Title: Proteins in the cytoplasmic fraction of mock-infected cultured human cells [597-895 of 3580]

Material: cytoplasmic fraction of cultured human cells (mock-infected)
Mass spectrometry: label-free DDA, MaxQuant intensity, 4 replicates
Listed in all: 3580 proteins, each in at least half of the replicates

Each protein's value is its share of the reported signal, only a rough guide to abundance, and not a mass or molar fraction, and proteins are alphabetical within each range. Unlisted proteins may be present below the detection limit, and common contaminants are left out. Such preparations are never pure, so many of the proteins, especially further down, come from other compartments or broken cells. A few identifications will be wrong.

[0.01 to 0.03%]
gene,protein_name,known_location
ACAA2,"3-ketoacyl-CoA thiolase, mitochondrial",mitochondrion
ACADM,"Medium-chain specific acyl-CoA dehydrogenase, mitochondrial",mitochondrion
ACAT2,"Acetyl-CoA acetyltransferase, cytosolic",cytoplasm and cytosol
ACBD3,Golgi resident protein GCP60,Golgi and mitochondrion
ACP1,Low molecular weight phosphotyrosine protein phosphatase,cytoplasm
ACTR2,Actin-related protein 2,cytoplasm and cytoskeleton
ADH5,Alcohol dehydrogenase class-3,cytoplasm
AHSA1,Activator of 90 kDa heat shock protein ATPase homolog 1,cytoplasm and cytosol
AIP,AH receptor-interacting protein,cytoplasm
AKR1A1,Aldo-keto reductase family 1 member A1,cytoplasm and cytosol
ALDH1A2,Retinal dehydrogenase 2,cytoplasm
ALDH1B1,"Aldehyde dehydrogenase X, mitochondrial",mitochondrion
ALDH2,"Aldehyde dehydrogenase, mitochondrial",mitochondrion
ALDH9A1,4-trimethylaminobutyraldehyde dehydrogenase,cytoplasm and cytosol
ANP32E,Acidic leucine-rich nuclear phosphoprotein 32 family member E,cytoplasm and nucleus
AP3B1,AP-3 complex subunit beta-1,cytoplasmic vesicle and clathrin-coated vesicle membrane
AP3D1,AP-3 complex subunit delta-1,cytoplasm and Golgi
API5,Apoptosis inhibitor 5,nucleus and cytoplasm
APMAP,Adipocyte plasma membrane-associated protein,membrane
ARF4,ADP-ribosylation factor 4,Golgi and membrane
ARPC2,Actin-related protein 2/3 complex subunit 2,cytoplasm and cytoskeleton
ATAD3A,ATPase family AAA domain-containing protein 3A,mitochondrion
ATP2B1,Plasma membrane calcium-transporting ATPase 1,cell membrane and basolateral cell membrane
ATP5ME,"ATP synthase F(0) complex subunit e, mitochondrial",mitochondrion
ATP5MG,"ATP synthase F(0) complex subunit g, mitochondrial",mitochondrion
BLVRA,Biliverdin reductase A,cytoplasm and cytosol
BLVRB,Flavin reductase (NADPH),cytoplasm
BTF3L4,Transcription factor BTF3 homolog 4,
BYSL,Bystin,cytoplasm and nucleus
BZW1,eIF5-mimic protein 2,
CA2,Carbonic anhydrase 2,cytoplasm and cell membrane
CAPNS1,Calpain small subunit 1,cytoplasm and cell membrane
CAPZA2,F-actin-capping protein subunit alpha-2,
CBX3,Chromobox protein homolog 3,nucleus
CCDC124,Coiled-coil domain-containing protein 124,cytoplasm and cytoskeleton
CCDC47,PAT complex subunit CCDC47,endoplasmic reticulum and rough endoplasmic reticulum membrane
CDK4,Cyclin-dependent kinase 4,cytoplasm and nucleus
CDKN2A,Cyclin-dependent kinase inhibitor 2A,cytoplasm and nucleus
CENPF,Centromere protein F,cytoplasm and perinuclear region
CHMP4B,Charged multivesicular body protein 4b,cytoplasm and cytosol
CLINT1,Clathrin interactor 1,cytoplasm and perinuclear region
CLNS1A,Methylosome subunit pICln,cytoplasm and cytosol
CLTA,Clathrin light chain A,cytoplasmic vesicle membrane and membrane
CLUH,Clustered mitochondria protein homolog,cytoplasm and cytoplasmic granule
CMPK1,UMP-CMP kinase,nucleus and cytoplasm
CNDP2,Cytosolic non-specific dipeptidase,cytoplasm
CNPY2,Protein canopy homolog 2,endoplasmic reticulum
COPS3,COP9 signalosome complex subunit 3,cytoplasm and nucleus
COPS4,COP9 signalosome complex subunit 4,cytoplasm and nucleus
COX5A,"Cytochrome c oxidase subunit 5A, mitochondrial",mitochondrion
CPNE1,Copine-1,nucleus and cytoplasm
CRKL,Crk-like protein,
CSNK2A1/CSNK2A3,Casein kinase II subunit alpha,nucleus
CTNNA1,Catenin alpha-1,cytoplasm and cytoskeleton
CUL1,Cullin-1,
CUL4B,Cullin-4B,cytoplasm and nucleus
DARS2,"Aspartate--tRNA ligase, mitochondrial",mitochondrion
DDX19A/DDX19B,ATP-dependent RNA helicase DDX19A,cytoplasm and nucleus
DDX21,Nucleolar RNA helicase 2,nucleus and nucleolus
DDX39B,Spliceosome RNA helicase DDX39B,nucleus and cytoplasm
DDX42,ATP-dependent RNA helicase DDX42,cytoplasm and nucleus
DDX5,Probable ATP-dependent RNA helicase DDX5,nucleus and nucleolus
DIS3,Exosome complex exonuclease RRP44,cytoplasm and nucleus
DLAT,"Dihydrolipoyllysine-residue acetyltransferase component of pyruvate dehydrogenase complex, mitochondrial",mitochondrion
DLST,"Dihydrolipoyllysine-residue succinyltransferase component of 2-oxoglutarate dehydrogenase complex, mitochondrial",mitochondrion and nucleus
DNAJA1,DnaJ homolog subfamily A member 1,membrane and cytoplasm
DNAJB11,DnaJ homolog subfamily B member 11,endoplasmic reticulum
DNAJC8,DnaJ homolog subfamily C member 8,nucleus
DNM2,Dynamin-2,cytoplasm and cytoskeleton
DNMT1,DNA (cytosine-5)-methyltransferase 1,nucleus
DPYSL5,Dihydropyrimidinase-related protein 5,cytoplasm
DYNC1I2,Cytoplasmic dynein 1 intermediate chain 2,cytoplasm and cytoskeleton
DYNC1LI1,Cytoplasmic dynein 1 light intermediate chain 1,cytoplasm and chromosome
DYNLRB1/DYNLRB2,Dynein light chain roadblock-type 1,cytoplasm and cytoskeleton
EBP,"3-beta-hydroxysteroid-Delta(8),Delta(7)-isomerase",endoplasmic reticulum and nucleus
ECH1,"Delta(3,5)-Delta(2,4)-dienoyl-CoA isomerase, mitochondrial",mitochondrion and peroxisome
ECPAS,Proteasome adapter and scaffold protein ECM29,endoplasmic reticulum and endosome
EDC4,Enhancer of mRNA-decapping protein 4,cytoplasm and p-body
EDF1,Endothelial differentiation-related factor 1,cytoplasm and nucleus
EIF1AX/EIF1AY,"Eukaryotic translation initiation factor 1A, X-chromosomal",cytoplasm
EIF2A,Eukaryotic translation initiation factor 2A,
EIF3H,Eukaryotic translation initiation factor 3 subunit H,cytoplasm
EIF3J,Eukaryotic translation initiation factor 3 subunit J,cytoplasm
EIF3K,Eukaryotic translation initiation factor 3 subunit K,nucleus and cytoplasm
EIF4G2,Eukaryotic translation initiation factor 4 gamma 2,
EIF5,Eukaryotic translation initiation factor 5,cytoplasm
EIF6,Eukaryotic translation initiation factor 6,cytoplasm and nucleus
ELAC2,Zinc phosphodiesterase ELAC protein 2,mitochondrion and nucleus
ELOB,Elongin-B,nucleus
ELP1,Elongator complex protein 1,cytoplasm and nucleus
EMD,Emerin,nucleus
EPB41L3,Band 4.1-like protein 3,cytoplasm and cytoskeleton
ERP29,Endoplasmic reticulum resident protein 29,endoplasmic reticulum and melanosome
ESYT1,Extended synaptotagmin-1,endoplasmic reticulum and cell membrane
EVPL,Envoplakin,cell junction and desmosome
FAM50A,Protein FAM50A,nucleus
FAU,Ubiquitin-like FUBI-ribosomal protein eS30 fusion protein,cytoplasm and nucleus
FH,"Fumarate hydratase, mitochondrial",mitochondrion and cytoplasm
FUBP3,Far upstream element-binding protein 3,nucleus
FUS,RNA-binding protein FUS,nucleus
GAPVD1,GTPase-activating protein and VPS9 domain-containing protein 1,membrane and endosome
GDI1,Rab GDP dissociation inhibitor alpha,cytoplasm and Golgi
GEMIN5,Gem-associated protein 5,nucleus and nucleoplasm
GFPT1,Glutamine--fructose-6-phosphate aminotransferase [isomerizing] 1,
GLA,Alpha-galactosidase A,lysosome
GLOD4,Glyoxalase domain-containing protein 4,mitochondrion
GPS1,COP9 signalosome complex subunit 1,cytoplasm and nucleus
GRPEL1,"GrpE protein homolog 1, mitochondrial",mitochondrion
GRSF1,G-rich sequence factor 1,mitochondrion and cytoplasm
GSR,"Glutathione reductase, mitochondrial",mitochondrion and cytoplasm
GTF2F1,General transcription factor IIF subunit 1,nucleus
GTF2I,General transcription factor II-I,cytoplasm and nucleus
H1-4,Histone H1.4,nucleus and chromosome
H4C1,Histone H4,nucleus and chromosome
HADH,"Hydroxyacyl-coenzyme A dehydrogenase, mitochondrial",mitochondrion
HADHA,"Trifunctional enzyme subunit alpha, mitochondrial",mitochondrion
HADHB,"Trifunctional enzyme subunit beta, mitochondrial",mitochondrion and endoplasmic reticulum
HAT1,Histone acetyltransferase type B catalytic subunit,nucleus and mitochondrion
HM13,Signal peptide peptidase,endoplasmic reticulum and membrane
HMGB3,High mobility group protein B3,nucleus and chromosome
HNRNPA3,Heterogeneous nuclear ribonucleoprotein A3,nucleus
HNRNPAB,Heterogeneous nuclear ribonucleoprotein A/B,nucleus and cytoplasm
HNRNPL,Heterogeneous nuclear ribonucleoprotein L,nucleus and nucleoplasm
HNRNPUL1,Heterogeneous nuclear ribonucleoprotein U-like protein 1,nucleus
HSD17B12,Very-long-chain 3-oxoacyl-CoA reductase,endoplasmic reticulum
HSPA4L,Heat shock 70 kDa protein 4L,cytoplasm and nucleus
IARS2,"Isoleucine--tRNA ligase, mitochondrial",mitochondrion
IDE,Insulin-degrading enzyme,cytoplasm and cytosol
IDH1,Isocitrate dehydrogenase [NADP] cytoplasmic,cytoplasm and cytosol
ILF2,Interleukin enhancer-binding factor 2,nucleus and nucleolus
IPO4,Importin-4,cytoplasm and nucleus
JPT2,Jupiter microtubule associated homolog 2,cytoplasm and nucleus
KDM1A,Lysine-specific histone demethylase 1A,nucleus and chromosome
KLC1,Kinesin light chain 1,cell projection and growth cone
KRT8,"Keratin, type II cytoskeletal 8",cytoplasm and nucleus
KTN1,Kinectin,endoplasmic reticulum
LETM1,Mitochondrial proton/calcium exchanger protein,mitochondrion
LMAN2,Vesicular integral-membrane protein VIP36,endoplasmic reticulum and Golgi
LSM14A,Protein LSM14 homolog A,cytoplasm and p-body
MACF1,"Microtubule-actin cross-linking factor 1, isoforms 1/2/3/4/5",cytoplasm and cytoskeleton
MAGOHB,Protein mago nashi homolog 2,nucleus
MAP2K1,Dual specificity mitogen-activated protein kinase kinase 1,cytoplasm and cytoskeleton
MARCKSL1,MARCKS-related protein,cytoplasm and cytoskeleton
MCMBP,Mini-chromosome maintenance complex-binding protein,nucleus
METAP2,Methionine aminopeptidase 2,cytoplasm
MLEC,Malectin,endoplasmic reticulum
MPI,Mannose-6-phosphate isomerase,cytoplasm
MRPL12,Large ribosomal subunit protein bL12m,mitochondrion
MRTO4,mRNA turnover protein 4 homolog,nucleus and nucleolus
MTA2,Metastasis-associated protein MTA2,nucleus
MTDH,Protein LYRIC,endoplasmic reticulum and nucleus
MTPN,Myotrophin,cytoplasm and nucleus
MYG1,MYG1 exonuclease,nucleus and nucleoplasm
MYO6,Unconventional myosin-VI,Golgi and nucleus
NAA50,N-alpha-acetyltransferase 50,cytoplasm and nucleus
NANS,N-acetylneuraminate-9-phosphate synthase,
NDRG1,Protein NDRG1,cytoplasm and cytosol
NDUFS1,"NADH-ubiquinone oxidoreductase 75 kDa subunit, mitochondrial",mitochondrion
NDUFS2,"NADH dehydrogenase [ubiquinone] iron-sulfur protein 2, mitochondrial",mitochondrion
NNT,"NAD(P) transhydrogenase, mitochondrial",mitochondrion
NRDC,Nardilysin,mitochondrion and cell projection
NSF,Vesicle-fusing ATPase,cytoplasm
NUDT19,Acyl-coenzyme A diphosphatase NUDT19,peroxisome
NUDT21,Cleavage and polyadenylation specificity factor subunit 5,nucleus and cytoplasm
NUDT5,ADP-sugar pyrophosphatase,nucleus
OXCT1,"Succinyl-CoA:3-ketoacid coenzyme A transferase 1, mitochondrial",mitochondrion
PAFAH1B1,Platelet-activating factor acetylhydrolase IB subunit beta,cytoplasm and cytoskeleton
PAFAH1B2,Platelet-activating factor acetylhydrolase IB subunit alpha2,cytoplasm
PAFAH1B3,Platelet-activating factor acetylhydrolase IB subunit alpha1,cytoplasm
PAK2,Serine/threonine-protein kinase PAK 2,cytoplasm and nucleus
PCNP,PEST proteolytic signal-containing nuclear protein,nucleus
PDCD6,Programmed cell death protein 6,endoplasmic reticulum and cytoplasmic vesicle
PDHA1,"Pyruvate dehydrogenase E1 component subunit alpha, somatic form, mitochondrial",mitochondrion
PDLIM5,PDZ and LIM domain protein 5,postsynaptic density and presynapse
PEPD,Xaa-Pro dipeptidase,
PFDN1,Prefoldin subunit 1,
PFDN2,Prefoldin subunit 2,nucleus and cytoplasm
PFDN6,Prefoldin subunit 6,
PFKL,"ATP-dependent 6-phosphofructokinase, liver type",cytoplasm
PGLS,6-phosphogluconolactonase,cytoplasm
PGM1,Phosphoglucomutase-1,cytoplasm
PGM2,Phosphopentomutase,cytoplasm and cytosol
PGM3,Phosphoacetylglucosamine mutase,
PIN1,Peptidyl-prolyl cis-trans isomerase NIMA-interacting 1,nucleus and cytoplasm
PIN4,Peptidyl-prolyl cis-trans isomerase NIMA-interacting 4,nucleus and nucleolus
PITRM1,"Presequence protease, mitochondrial",mitochondrion
PMPCA,Mitochondrial-processing peptidase subunit alpha,mitochondrion
PMPCB,Mitochondrial-processing peptidase subunit beta,mitochondrion
POLR1B,DNA-directed RNA polymerase I subunit RPA2,nucleus and nucleolus
PPAT,Amidophosphoribosyltransferase,
PPP1CA,Serine/threonine-protein phosphatase PP1-alpha catalytic subunit,cytoplasm and nucleus
PPP1R2/PPP1R2B,Protein phosphatase inhibitor 2,
PPP2CA/PPP2CB,Serine/threonine-protein phosphatase 2A catalytic subunit alpha isoform,cytoplasm and nucleus
PRPSAP2,Phosphoribosyl pyrophosphate synthase-associated protein 2,
PRRC2A,Protein PRRC2A,cytoplasm and nucleus
PSMA4,Proteasome subunit alpha type-4,cytoplasm and nucleus
PSMB2,Proteasome subunit beta type-2,cytoplasm and nucleus
PSMB6,Proteasome subunit beta type-6,cytoplasm and nucleus
PSMD14,26S proteasome non-ATPase regulatory subunit 14,
PSMD4/PIPSL,26S proteasome non-ATPase regulatory subunit 4,
PSMD8,26S proteasome non-ATPase regulatory subunit 8,
PSPC1,Paraspeckle component 1,nucleus and nucleolus
PTGES3,Prostaglandin E synthase 3,cytoplasm
PTPN1,Tyrosine-protein phosphatase non-receptor type 1,endoplasmic reticulum
PYCR2,Pyrroline-5-carboxylate reductase 2,cytoplasm and mitochondrion
PYGL,"Glycogen phosphorylase, liver form",cytoplasm and cytosol
RAB14,Ras-related protein Rab-14,recycling endosome and early endosome membrane
RAB2A,Ras-related protein Rab-2A,endoplasmic reticulum and melanosome
RAC1/RAC2,Ras-related C3 botulinum toxin substrate 1,cell membrane and melanosome
RAP1B/RAP1A/RAP1BL,Ras-related protein Rap-1b,cell membrane and cytoplasm
RCC1,Regulator of chromosome condensation,nucleus and chromosome
RDX,Radixin,cell membrane and cytoplasm
RECQL,ATP-dependent DNA helicase Q1,nucleus
RHOA,Transforming protein RhoA,cell membrane and cytoplasm
RNPEP,Aminopeptidase B,secreted
RPA2,Replication protein A 32 kDa subunit,nucleus and pml body
RPL30,Large ribosomal subunit protein eL30,cytoplasm
RPL34,Large ribosomal subunit protein eL34,cytoplasm and cytosol
RPL35A,Large ribosomal subunit protein eL33,cytoplasm
RPL36,Large ribosomal subunit protein eL36,cytoplasm and cytosol
RPS29,Small ribosomal subunit protein uS14,cytoplasm and cytosol
RTN4,Reticulon-4,endoplasmic reticulum and cell membrane
SAR1A,Small COPII coat GTPase SAR1A,endoplasmic reticulum and Golgi
SART3,"Spliceosome associated factor 3, U4/U6 recycling protein",nucleus and nucleoplasm
SCAMP3,Secretory carrier-associated membrane protein 3,membrane
SCP2,Sterol carrier protein 2,peroxisome and cytoplasm
SEC22B,Vesicle-trafficking protein SEC22b,endoplasmic reticulum and Golgi
SEC23IP,SEC23-interacting protein,cytoplasmic vesicle and copii-coated vesicle membrane
SEC24C,Protein transport protein Sec24C,cytoplasmic vesicle and copii-coated vesicle membrane
SEC31A,Protein transport protein Sec31A,cytoplasm and cytoplasmic vesicle
SEC63,Translocation protein SEC63 homolog,endoplasmic reticulum
SEPHS1,"Selenide, water dikinase 1",cell membrane and nucleus
SEPTIN11,Septin-11,cytoplasm and cytoskeleton
SEPTIN7,Septin-7,cytoplasm and chromosome
SEPTIN9,Septin-9,cytoplasm and cytoskeleton
SKP1,S-phase kinase-associated protein 1,
SLC16A1,Monocarboxylate transporter 1,cell membrane and basolateral cell membrane
SLC1A5,Neutral amino acid transporter B(0),cell membrane and melanosome
SLC25A1,"Tricarboxylate transport protein, mitochondrial",mitochondrion
SLC25A11,Mitochondrial 2-oxoglutarate/malate carrier protein,mitochondrion
SLC25A6,ADP/ATP translocase 3,mitochondrion and membrane
SLC3A2,Amino acid transporter heavy chain SLC3A2,apical cell membrane and cell membrane
SLIRP,"SRA stem-loop-interacting RNA-binding protein, mitochondrial",mitochondrion and nucleus
SMAP,Small acidic protein,
SMS,Spermine synthase,
SNRPA1,U2 small nuclear ribonucleoprotein A',nucleus
SNRPB/SNRPN,Small nuclear ribonucleoprotein-associated proteins B and B',cytoplasm and cytosol
SNX2,Sorting nexin-2,early endosome membrane and cell projection
SORD,Sorbitol dehydrogenase,mitochondrion and cell projection
SPART,Spartin,cytoplasm and midbody
SRP14,Signal recognition particle 14 kDa protein,cytoplasm
SRP68,Signal recognition particle subunit SRP68,cytoplasm and nucleus
SRP9,Signal recognition particle 9 kDa protein,cytoplasm
SRPRA,Signal recognition particle receptor subunit alpha,endoplasmic reticulum
SRRT,Serrate RNA effector molecule homolog,nucleus and nucleoplasm
SRSF2,Serine/arginine-rich splicing factor 2,nucleus and nucleoplasm
SRSF3,Serine/arginine-rich splicing factor 3,nucleus and cytoplasm
SSR4,Translocon-associated protein subunit delta,endoplasmic reticulum
STAU1,Double-stranded RNA-binding protein Staufen homolog 1,cytoplasm and rough endoplasmic reticulum
STUB1,E3 ubiquitin-protein ligase CHIP,cytoplasm and nucleus
SUGT1,Protein SGT1 homolog,cytoplasm and nucleus
SULT1A1/SULT1A2,Sulfotransferase 1A1,cytoplasm
TARDBP,TAR DNA-binding protein 43,nucleus and cytoplasm
TECR,Very-long-chain enoyl-CoA reductase,endoplasmic reticulum
TES,Testin,cytoplasm and cell junction
TFAM,"Transcription factor A, mitochondrial",mitochondrion
TFG,Protein TFG,endoplasmic reticulum
TIMM44,Mitochondrial import inner membrane translocase subunit TIM44,mitochondrion
TMED10,Transmembrane emp24 domain-containing protein 10,endoplasmic reticulum and Golgi
TOMM22,Mitochondrial import receptor subunit TOM22 homolog,mitochondrion
TOMM34,Mitochondrial import receptor subunit TOM34,cytoplasm and mitochondrion
TOMM40,Mitochondrial import receptor subunit TOM40 homolog,mitochondrion
TOMM70,Mitochondrial import receptor subunit TOM70,mitochondrion
TPD52L2,Tumor protein D54,
TPP2,Tripeptidyl-peptidase 2,cytoplasm and nucleus
TRIP13,Pachytene checkpoint protein 2 homolog,
TSFM,"Elongation factor Ts, mitochondrial",mitochondrion
TSN,Translin,cytoplasm and nucleus
TUBG1/TUBG2,Tubulin gamma-1 chain,cytoplasm and cytoskeleton
TWF1,Twinfilin-1,cytoplasm and cytoskeleton
TXLNA,Alpha-taxilin,
TXNL1,Thioredoxin-like protein 1,cytoplasm and nucleus
UBE2I,SUMO-conjugating enzyme UBC9,nucleus and cytoplasm
UBE2K,Ubiquitin-conjugating enzyme E2 K,cytoplasm
UBE2M,NEDD8-conjugating enzyme Ubc12,
UBE2O,(E3-independent) E2 ubiquitin-conjugating enzyme,cytoplasm and nucleus
UBQLN1,Ubiquilin-1,cytoplasm and nucleus
UCHL3,Ubiquitin carboxyl-terminal hydrolase isozyme L3,cytoplasm
UMPS,Uridine 5'-monophosphate synthase,
UROD,Uroporphyrinogen decarboxylase,cytoplasm and cytosol
USO1,General vesicular transport factor p115,cytoplasm and cytosol
USP9X,Ubiquitin carboxyl-terminal hydrolase 9X,cytoplasm and cytosol
VAPA,Vesicle-associated membrane protein-associated protein A,endoplasmic reticulum and cell membrane
VAT1,Synaptic vesicle membrane protein VAT-1 homolog,cytoplasm and mitochondrion
VPS26A,Vacuolar protein sorting-associated protein 26A,cytoplasm and endosome membrane
WDR77,Methylosome protein WDR77,nucleus and cytoplasm
YWHAH,14-3-3 protein eta,
ZMPSTE24,CAAX prenyl protease 1 homolog,endoplasmic reticulum and nucleus
ZRANB2,Zinc finger Ran-binding domain-containing protein 2,nucleus